== Cks2 – Cyclin-dependent kinases regulatory subunit in Rattus norvegicus [A0ABK0LQH7] ==

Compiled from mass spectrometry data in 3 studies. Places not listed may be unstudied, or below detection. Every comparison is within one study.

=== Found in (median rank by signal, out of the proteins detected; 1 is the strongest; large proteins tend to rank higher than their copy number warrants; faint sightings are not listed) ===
• heart primordium; no. 3600 of 7200 (1 study)
• PC12 cells; no. 2700 of 3900 (1 study)
• primitive heart tube; no. 3900 of 7100 (1 study)
• INS-1E cells; no. 7000 of 10000 (1 study)

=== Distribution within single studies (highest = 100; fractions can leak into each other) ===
• fractions of INS-1E cells: cytoplasm 100, whole 22, nucleus 5, membranes 4

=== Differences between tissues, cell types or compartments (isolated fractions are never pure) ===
• cytoplasm vs total lysate [Rattus norvegicus INS-1E cells]: 3.3-fold higher (n=3)